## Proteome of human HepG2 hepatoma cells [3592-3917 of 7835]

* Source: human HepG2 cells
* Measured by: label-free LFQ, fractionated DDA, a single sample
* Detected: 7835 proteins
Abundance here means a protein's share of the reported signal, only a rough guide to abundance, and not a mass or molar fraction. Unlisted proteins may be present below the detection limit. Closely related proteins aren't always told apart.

* GAPD glyceraldehyde-3-phosphate dehydrogenase (phosphorylating) | 23 ppm
* CUTA Protein CutA | 22 ppm
* WDR81 WD repeat-containing protein 81 | 22 ppm
* CLK1 Dual specificity protein kinase CLK1 | 22 ppm
* VPS18 Vacuolar protein sorting-associated protein 18 homolog | 22 ppm
* COPS7A COP9 signalosome complex subunit 7a | 22 ppm
* GOLM2 Protein GOLM2 | 22 ppm
* NVL Nuclear valosin-containing protein-like | 22 ppm
* ASCC2 Activating signal cointegrator 1 complex subunit 2 | 22 ppm
* MAGI1 Membrane-associated guanylate kinase, WW and PDZ domain-containing protein 1 | 22 ppm
* ITCH E3 ubiquitin-protein ligase Itchy homolog | 22 ppm
* CSNK1E Casein kinase I isoform epsilon | 22 ppm
* UPF2 Regulator of nonsense transcripts 2 | 22 ppm
* ITPRID2 Protein ITPRID2 | 22 ppm
* UBE2R2 Ubiquitin-conjugating enzyme E2 R2 | 22 ppm
* HELZ2 3'-5' exoribonuclease HELZ2 | 22 ppm
* TJAP1 Tight junction-associated protein 1 | 22 ppm
* CXXC1 CXXC-type zinc finger protein 1 | 22 ppm
* PAAF1 Proteasomal ATPase-associated factor 1 | 22 ppm
* SEPTIN10 Septin-10 | 22 ppm
* CWC15 Spliceosome-associated protein CWC15 homolog | 22 ppm
* CBR4 3-oxoacyl-[acyl-carrier-protein] reductase | 22 ppm
* CCDC134 Coiled-coil domain-containing protein 134 | 22 ppm
* LAPTM4A Lysosomal-associated transmembrane protein 4A | 22 ppm
* SLC2A2 Solute carrier family 2, facilitated glucose transporter member 2 | 22 ppm
* PTPRA Receptor-type tyrosine-protein phosphatase alpha | 22 ppm
* DPH5 Diphthine methyl ester synthase | 22 ppm
* RNF113A E3 ubiquitin-protein ligase RNF113A | 22 ppm
* PRCC Proline-rich protein PRCC | 22 ppm
* HINT3 Adenosine 5'-monophosphoramidase HINT3 | 22 ppm
* LRWD1 Leucine-rich repeat and WD repeat-containing protein 1 | 22 ppm
* WDR4 tRNA (guanine-N(7)-)-methyltransferase non-catalytic subunit WDR4 | 22 ppm
* STXBP1 Syntaxin-binding protein 1 | 22 ppm
* SAAL1 Protein SAAL1 | 22 ppm
* BCKDHB 2-oxoisovalerate dehydrogenase subunit beta, mitochondrial | 22 ppm
* YIPF3 Protein YIPF3 | 22 ppm
* RETREG3 Reticulophagy regulator 3 | 22 ppm
* TMA16 Translation machinery-associated protein 16 | 22 ppm
* LRRC57 Leucine-rich repeat-containing protein 57 | 22 ppm
* TIMM23/TIMM23B Mitochondrial import inner membrane translocase subunit Tim23 | 22 ppm
* BAZ2A Bromodomain adjacent to zinc finger domain protein 2A | 22 ppm
* SUPT4H1 Transcription elongation factor SPT4 | 22 ppm
* NAA35 N-alpha-acetyltransferase 35, NatC auxiliary subunit | 22 ppm
* ATP7B Copper-transporting ATPase 2 | 22 ppm
* SH2D4A SH2 domain-containing protein 4A | 22 ppm
* ZC3H7A Zinc finger CCCH domain-containing protein 7A | 22 ppm
* CMC2 COX assembly mitochondrial protein 2 homolog | 22 ppm
* VASN Vasorin | 22 ppm
* ABHD11 sn-1-specific diacylglycerol lipase ABHD11 | 22 ppm
* SH3D19 SH3 domain-containing protein 19 | 22 ppm
* TSPAN6 Tetraspanin-6 | 22 ppm
* VTI1B Vesicle transport through interaction with t-SNAREs homolog 1B | 22 ppm
* MLYCD Malonyl-CoA decarboxylase, mitochondrial | 22 ppm
* B4GALT1 Beta-1,4-galactosyltransferase 1 | 22 ppm
* NECAP2 Adaptin ear-binding coat-associated protein 2 | 22 ppm
* ZNF687 Zinc finger protein 687 | 22 ppm
* TBC1D9B TBC1 domain family member 9B | 22 ppm
* CDC34 Ubiquitin-conjugating enzyme E2 R1 | 22 ppm
* ZMYM4 Zinc finger MYM-type protein 4 | 22 ppm
* PROS1 Vitamin K-dependent protein S | 22 ppm
* LSM14B Protein LSM14 homolog B | 22 ppm
* GNG7 Guanine nucleotide-binding protein G(I)/G(S)/G(O) subunit gamma-7 | 22 ppm
* DNAJB12 DnaJ homolog subfamily B member 12 | 22 ppm
* FAM114A2 Protein FAM114A2 | 22 ppm
* TTN Titin | 22 ppm
* GSDMD Gasdermin-D | 22 ppm
* PEX5 Peroxisomal targeting signal 1 receptor | 22 ppm
* CLCC1 Chloride channel CLIC-like protein 1 | 22 ppm
* UXS1 UDP-glucuronic acid decarboxylase 1 | 22 ppm
* GTPBP3 5-taurinomethyluridine-[tRNA] synthase subunit GTPB3, mitochondrial | 22 ppm
* REPS1 RalBP1-associated Eps domain-containing protein 1 | 22 ppm
* ARID2 AT-rich interactive domain-containing protein 2 | 22 ppm
* B3GAT3 Galactosylgalactosylxylosylprotein 3-beta-glucuronosyltransferase 3 | 22 ppm
* EXOC1 Exocyst complex component 1 | 22 ppm
* OGT UDP-N-acetylglucosamine--peptide N-acetylglucosaminyltransferase 110 kDa subunit | 22 ppm
* METTL16 RNA N(6)-adenosine-methyltransferase METTL16 | 21 ppm
* MRPL55 Large ribosomal subunit protein mL55 | 21 ppm
* RB1 Retinoblastoma-associated protein | 21 ppm
* CA13 Carbonic anhydrase 13 | 21 ppm
* RNASEH2B Ribonuclease H2 subunit B | 21 ppm
* SEPTIN6 Septin-6 | 21 ppm
* CPSF4 Cleavage and polyadenylation specificity factor subunit 4 | 21 ppm
* HK1 Hexokinase-1 | 21 ppm
* MTM1 Myotubularin | 21 ppm
* DHX33 ATP-dependent RNA helicase DHX33 | 21 ppm
* MIEN1 Migration and invasion enhancer 1 | 21 ppm
* SMAD1 Mothers against decapentaplegic homolog 1 | 21 ppm
* BABAM1 BRISC and BRCA1-A complex member 1 | 21 ppm
* HSPA1L Heat shock 70 kDa protein 1-like | 21 ppm
* MECR Enoyl-[acyl-carrier-protein] reductase, mitochondrial | 21 ppm
* TCIRG1 V-type proton ATPase 116 kDa subunit a 3 | 21 ppm
* EML2 Echinoderm microtubule-associated protein-like 2 | 21 ppm
* TANK TRAF family member-associated NF-kappa-B activator | 21 ppm
* TLE3 Transducin-like enhancer protein 3 | 21 ppm
* GPD1L Glycerol-3-phosphate dehydrogenase 1-like protein | 21 ppm
* RAB9A Ras-related protein Rab-9A | 21 ppm
* STX6 Syntaxin-6 | 21 ppm
* SOX9 Transcription factor SOX-9 | 21 ppm
* PLA2G15 Lysosomal phospholipase A and acyltransferase | 21 ppm
* SLC13A5 Na(+)/citrate cotransporter | 21 ppm
* IL1RN Interleukin-1 receptor antagonist protein | 21 ppm
* TAF4 Transcription initiation factor TFIID subunit 4 | 21 ppm
* PRMT3 Protein arginine N-methyltransferase 3 | 21 ppm
* PPP2R5E Serine/threonine-protein phosphatase 2A 56 kDa regulatory subunit epsilon isoform | 21 ppm
* ABCB7 Iron-sulfur clusters transporter ABCB7, mitochondrial | 21 ppm
* STK3 Serine/threonine-protein kinase 3 | 21 ppm
* MERTK Tyrosine-protein kinase Mer | 21 ppm
* SIAE Sialate O-acetylesterase | 21 ppm
* APTX Aprataxin | 21 ppm
* RBM5 RNA-binding protein 5 | 21 ppm
* EXOC6B Exocyst complex component 6B | 21 ppm
* CMSS1 Protein CMSS1 | 21 ppm
* USP8 Ubiquitin carboxyl-terminal hydrolase 8 | 21 ppm
* UCK2 Uridine-cytidine kinase 2 | 21 ppm
* ACOT8 Acyl-coenzyme A thioesterase 8 | 21 ppm
* P3H3 Prolyl 3-hydroxylase 3 | 21 ppm
* MTARC1 Mitochondrial amidoxime-reducing component 1 | 21 ppm
* CDC123 Translation initiation factor eIF2 assembly protein | 21 ppm
* RAB13 Ras-related protein Rab-13 | 21 ppm
* SERF2 Small EDRK-rich factor 2 | 21 ppm
* C5orf22 UPF0489 protein C5orf22 | 21 ppm
* GDF15 Growth/differentiation factor 15 | 21 ppm
* RASA1 Ras GTPase-activating protein 1 | 21 ppm
* CHURC1-FNTB Protein farnesyltransferase subunit beta | 21 ppm
* PTCD1 Pentatricopeptide repeat-containing protein 1, mitochondrial | 21 ppm
* TTC9C Tetratricopeptide repeat protein 9C | 21 ppm
* RPAP1 RNA polymerase II-associated protein 1 | 21 ppm
* CDC16 Cell division cycle protein 16 homolog | 21 ppm
* NUDT19 Acyl-coenzyme A diphosphatase NUDT19 | 21 ppm
* LGALS8 Galectin-8 | 21 ppm
* URM1 Ubiquitin-related modifier 1 | 21 ppm
* ATP6AP1 V-type proton ATPase subunit S1 | 21 ppm
* BCL2L13 Bcl-2-like protein 13 | 21 ppm
* HLTF Helicase-like transcription factor | 21 ppm
* SMARCB1 SWI/SNF-related matrix-associated actin-dependent regulator of chromatin subfamily B member 1 | 21 ppm
* DHRS7 Dehydrogenase/reductase SDR family member 7 | 21 ppm
* TTC27 Tetratricopeptide repeat protein 27 | 21 ppm
* FRAS1 Extracellular matrix organizing protein FRAS1 | 21 ppm
* VKORC1L1 vitamin-K-epoxide reductase (warfarin-sensitive) | 21 ppm
* ALG9 Alpha-1,2-mannosyltransferase ALG9 | 21 ppm
* OXNAD1 Oxidoreductase NAD-binding domain-containing protein 1 | 21 ppm
* ATP6AP2 Renin receptor | 21 ppm
* DPM3 Dolichol-phosphate mannosyltransferase subunit 3 | 21 ppm
* ITSN1 Intersectin-1 | 21 ppm
* GCC1 GRIP and coiled-coil domain-containing protein 1 | 21 ppm
* BRD8 Bromodomain-containing protein 8 | 21 ppm
* OCRL Inositol polyphosphate 5-phosphatase OCRL | 21 ppm
* FOXK1 Forkhead box protein K1 | 21 ppm
* MTX3 Metaxin-3 | 20 ppm
* NSMCE3 Non-structural maintenance of chromosomes element 3 homolog | 20 ppm
* TYMP Thymidine phosphorylase | 20 ppm
* CDKN2A Cyclin-dependent kinase inhibitor 2A | 20 ppm
* DOHH Deoxyhypusine hydroxylase | 20 ppm
* TRAM2 Translocating chain-associated membrane protein 2 | 20 ppm
* APOO MICOS complex subunit MIC26 | 20 ppm
* DCTN6 Dynactin subunit 6 | 20 ppm
* SARS2 Serine--tRNA ligase, mitochondrial | 20 ppm
* WIZ WIZ zinc finger | 20 ppm
* STAM2 Signal transducing adapter molecule 2 | 20 ppm
* GCAT 2-amino-3-ketobutyrate coenzyme A ligase, mitochondrial | 20 ppm
* PIH1D1 PIH1 domain-containing protein 1 | 20 ppm
* TRMT61B tRNA (adenine(58)-N(1))-methyltransferase, mitochondrial | 20 ppm
* MKI67 Proliferation marker protein Ki-67 | 20 ppm
* SRPK2 SRSF protein kinase 2 | 20 ppm
* RALGAPB Ral GTPase-activating protein subunit beta | 20 ppm
* EIF1AD Probable RNA-binding protein EIF1AD | 20 ppm
* RABEP1 Rab GTPase-binding effector protein 1 | 20 ppm
* PPIP5K2 Inositol hexakisphosphate and diphosphoinositol-pentakisphosphate kinase 2 | 20 ppm
* MADD MAP kinase-activating death domain protein | 20 ppm
* L2HGDH L-2-hydroxyglutarate dehydrogenase, mitochondrial | 20 ppm
* PLBD1 Phospholipase B-like 1 | 20 ppm
* HACL1 2-hydroxyacyl-CoA lyase 1 | 20 ppm
* AAMDC Mth938 domain-containing protein | 20 ppm
* STK38L Serine/threonine-protein kinase 38-like | 20 ppm
* SNX15 Sorting nexin-15 | 20 ppm
* DNAJC17 DnaJ homolog subfamily C member 17 | 20 ppm
* MRM3 rRNA methyltransferase 3, mitochondrial | 20 ppm
* STEAP3 Metalloreductase STEAP3 | 20 ppm
* NDUFB6 NADH dehydrogenase [ubiquinone] 1 beta subcomplex subunit 6 | 20 ppm
* SHC1 SHC-transforming protein 1 | 20 ppm
* RPS6KB1 Ribosomal protein S6 kinase beta-1 | 20 ppm
* POGLUT2 Protein O-glucosyltransferase 2 | 20 ppm
* ABITRAM Protein Abitram | 20 ppm
* POLR2J/POLR2J2/POLR2J3 DNA-directed RNA polymerase II subunit RPB11-a | 20 ppm
* SH3KBP1 SH3 domain-containing kinase-binding protein 1 | 20 ppm
* RAB23 Ras-related protein Rab-23 | 20 ppm
* L1CAM Neural cell adhesion molecule L1 | 20 ppm
* ZFX Zinc finger X-chromosomal protein | 20 ppm
* WASL Actin nucleation-promoting factor WASL | 20 ppm
* RNF149 E3 ubiquitin-protein ligase RNF149 | 20 ppm
* SLC43A1 Large neutral amino acids transporter small subunit 3 | 20 ppm
* RUSC1 RUN and SH3 domain containing 1 | 20 ppm
* RANBP17 Ran-binding protein 17 | 20 ppm
* EPB41L1 Band 4.1-like protein 1 | 20 ppm
* ENY2 Transcription and mRNA export factor ENY2 | 20 ppm
* GNAQ Guanine nucleotide-binding protein G(q) subunit alpha | 20 ppm
* CBX4 E3 SUMO-protein ligase CBX4 | 20 ppm
* KNTC1 Kinetochore-associated protein 1 | 20 ppm
* CDK5RAP1 Mitochondrial tRNA methylthiotransferase CDK5RAP1 | 20 ppm
* TOR1B Torsin-1B | 20 ppm
* GPATCH4 G patch domain-containing protein 4 | 20 ppm
* MRPL54 Large ribosomal subunit protein mL54 | 20 ppm
* PPP1R21 Protein phosphatase 1 regulatory subunit 21 | 20 ppm
* AARSD1 Alanyl-tRNA editing protein Aarsd1 | 20 ppm
* UBE2V2 Ubiquitin-conjugating enzyme E2 variant 2 | 20 ppm
* CCDC88A Girdin | 20 ppm
* TAOK1 Serine/threonine-protein kinase TAO1 | 20 ppm
* CYP4F11 Cytochrome P450 4F11 | 20 ppm
* NHSL1 NHS-like protein 1 | 20 ppm
* PDZK1/PDZK1P1 Na(+)/H(+) exchange regulatory cofactor NHE-RF3 | 20 ppm
* MOCOS Molybdenum cofactor sulfurase | 20 ppm
* TEX264 Testis-expressed protein 264 | 20 ppm
* HMGCL Hydroxymethylglutaryl-CoA lyase, mitochondrial | 20 ppm
* RBM33 RNA-binding protein 33 | 20 ppm
* SLC38A3 Sodium-coupled neutral amino acid transporter 3 | 20 ppm
* ALG11 GDP-Man:Man(3)GlcNAc(2)-PP-Dol alpha-1,2-mannosyltransferase | 20 ppm
* SORBS3 Vinexin | 20 ppm
* NUDT15 Nucleotide triphosphate diphosphatase NUDT15 | 20 ppm
* MGMT Methylated-DNA--protein-cysteine methyltransferase | 20 ppm
* XXYLT1 Xyloside xylosyltransferase 1 | 19 ppm
* KCT2 Keratinocyte-associated transmembrane protein 2 | 19 ppm
* MRPL20 Large ribosomal subunit protein bL20m | 19 ppm
* PNKD Probable thioesterase PNKD | 19 ppm
* B7Z4C7 cDNA FLJ57321, moderately similar to Moesin | 19 ppm
* TMEM201 Transmembrane protein 201 | 19 ppm
* CCNT1 Cyclin-T1 | 19 ppm
* MSI1 RNA-binding protein Musashi homolog 1 | 19 ppm
* ROMO1 Reactive oxygen species modulator 1 | 19 ppm
* STK4 Serine/threonine-protein kinase 4 | 19 ppm
* MSMO1 Methylsterol monooxygenase 1 | 19 ppm
* VPS13A Intermembrane lipid transfer protein VPS13A | 19 ppm
* CHMP7 Charged multivesicular body protein 7 | 19 ppm
* PVR Poliovirus receptor | 19 ppm
* GNL3L Guanine nucleotide-binding protein-like 3-like protein | 19 ppm
* TLK2 Serine/threonine-protein kinase tousled-like 2 | 19 ppm
* MRM1 rRNA methyltransferase 1, mitochondrial | 19 ppm
* TRMU Mitochondrial tRNA-specific 2-thiouridylase 1 | 19 ppm
* C2CD5 C2 domain-containing protein 5 | 19 ppm
* RPF1 Ribosome production factor 1 | 19 ppm
* SCML2 Sex comb on midleg-like protein 2 | 19 ppm
* SLU7 Pre-mRNA-splicing factor SLU7 | 19 ppm
* ATP11A Phospholipid-transporting ATPase IH | 19 ppm
* PHF6 PHD finger protein 6 | 19 ppm
* ZNF557 Zinc finger protein 557 | 19 ppm
* S100A10 Protein S100-A10 | 19 ppm
* PTP4A1 Protein tyrosine phosphatase type IVA 1 | 19 ppm
* WDR44 WD repeat-containing protein 44 | 19 ppm
* RHPN2 Rhophilin-2 | 19 ppm
* PEX19/DCAF8 Peroxisomal biogenesis factor 19 | 19 ppm
* TAF5 Transcription initiation factor TFIID subunit 5 | 19 ppm
* CCDC9B Coiled-coil domain-containing protein 9B | 19 ppm
* RAP2A Ras-related protein Rap-2a | 19 ppm
* MTG1 Mitochondrial GTPase 1 | 19 ppm
* BET1 BET1 homolog | 19 ppm
* KANK4 KN motif and ankyrin repeat domain-containing protein 4 | 19 ppm
* VPS28 Vacuolar protein sorting-associated protein 28 homolog | 19 ppm
* PLLP Plasmolipin | 19 ppm
* TBC1D24 TBC1 domain family member 24 | 19 ppm
* RBMS2 RNA-binding motif, single-stranded-interacting protein 2 | 19 ppm
* ERF ETS domain-containing transcription factor ERF | 19 ppm
* CREBBP CREB-binding protein | 19 ppm
* UHRF2 E3 ubiquitin-protein ligase UHRF2 | 19 ppm
* GPR107 Protein GPR107 | 19 ppm
* PLCD1 1-phosphatidylinositol 4,5-bisphosphate phosphodiesterase delta-1 | 19 ppm
* CENPB Major centromere autoantigen B | 19 ppm
* CDK16 Cyclin-dependent kinase 16 | 19 ppm
* ARHGEF12 Rho guanine nucleotide exchange factor 12 | 19 ppm
* TARBP2 RISC-loading complex subunit TARBP2 | 19 ppm
* TAOK3 Serine/threonine-protein kinase TAO3 | 19 ppm
* ELF1 ETS-related transcription factor Elf-1 | 19 ppm
* CFI Complement factor I | 19 ppm
* DENND4A C-myc promoter-binding protein | 19 ppm
* AGPAT3 1-acyl-sn-glycerol-3-phosphate acyltransferase gamma | 19 ppm
* VPS33B Vacuolar protein sorting-associated protein 33B | 19 ppm
* PHKB Phosphorylase b kinase regulatory subunit beta | 19 ppm
* TXNL4A Thioredoxin-like protein 4A | 19 ppm
* GPX4 Phospholipid hydroperoxide glutathione peroxidase GPX4 | 19 ppm
* NEDD4L E3 ubiquitin-protein ligase NEDD4-like | 19 ppm
* MORC3 MORC family CW-type zinc finger protein 3 | 19 ppm
* TRABD TraB domain-containing protein | 19 ppm
* NUDT4 Diphosphoinositol polyphosphate phosphohydrolase 2 | 19 ppm
* COMMD9 COMM domain-containing protein 9 | 19 ppm
* SPAG7 Sperm-associated antigen 7 | 19 ppm
* GLE1 mRNA export factor GLE1 | 19 ppm
* SLC31A1 High affinity copper uptake protein 1 | 19 ppm
* NFXL1 NF-X1-type zinc finger protein NFXL1 | 18 ppm
* HABP4 Intracellular hyaluronan-binding protein 4 | 18 ppm
* RABGEF1 Rab5 GDP/GTP exchange factor | 18 ppm
* SP3 Transcription factor Sp3 | 18 ppm
* MED23 Mediator of RNA polymerase II transcription subunit 23 | 18 ppm
* TMEM120A Transmembrane protein 120A | 18 ppm
* ALG5 Dolichyl-phosphate beta-glucosyltransferase | 18 ppm
* SLC39A4 Zinc transporter ZIP4 | 18 ppm
* MAD2L1 Mitotic spindle assembly checkpoint protein MAD2A | 18 ppm
* LYRM4 LYR motif-containing protein 4 | 18 ppm
* DNAJB6 DnaJ heat shock protein family (Hsp40) member B6 | 18 ppm
* SFXN4 Sideroflexin-4 | 18 ppm
* CHKA Choline kinase alpha | 18 ppm
* ORC5 Origin recognition complex subunit 5 | 18 ppm
* DOCK4 Dedicator of cytokinesis protein 4 | 18 ppm
* PON3 Serum paraoxonase/lactonase 3 | 18 ppm
* SLC35F6 Solute carrier family 35 member F6 | 18 ppm
* ARHGEF18 Rho/Rac guanine nucleotide exchange factor 18 | 18 ppm
* AMDHD2 N-acetylglucosamine-6-phosphate deacetylase | 18 ppm
* APOOL MICOS complex subunit MIC27 | 18 ppm
* SMAD3 Mothers against decapentaplegic homolog 3 | 18 ppm
* ACAD8 Isobutyryl-CoA dehydrogenase, mitochondrial | 18 ppm
* SCAMP4 Secretory carrier-associated membrane protein 4 | 18 ppm
* SRFBP1 Serum response factor-binding protein 1 | 18 ppm
* BRI3BP BRI3-binding protein | 18 ppm
* PLSCR1 Phospholipid scramblase 1 | 18 ppm
* LIPA Lysosomal acid lipase/cholesteryl ester hydrolase | 18 ppm
* PSME3IP1 PSME3-interacting protein | 18 ppm
* ADAM17 Disintegrin and metalloproteinase domain-containing protein 17 | 18 ppm
* POU2F1 POU domain, class 2, transcription factor 1 | 18 ppm
* B3KXN9 2-aminoethanethiol dioxygenase | 18 ppm
* SYNE2 Nesprin-2 | 18 ppm
* PTPN2 Tyrosine-protein phosphatase non-receptor type 2 | 18 ppm
* LTV1 Protein LTV1 homolog | 18 ppm
* TMX4 Thioredoxin-related transmembrane protein 4 | 18 ppm
* MGRN1 E3 ubiquitin-protein ligase MGRN1 | 18 ppm
* SPRYD7 SPRY domain-containing protein 7 | 18 ppm
* GYS1 Glycogen [starch] synthase, muscle | 18 ppm
* ANKZF1 tRNA endonuclease ANKZF1 | 18 ppm
* SIRT3 NAD-dependent protein deacetylase sirtuin-3, mitochondrial | 18 ppm
* MYO5C Unconventional myosin-Vc | 18 ppm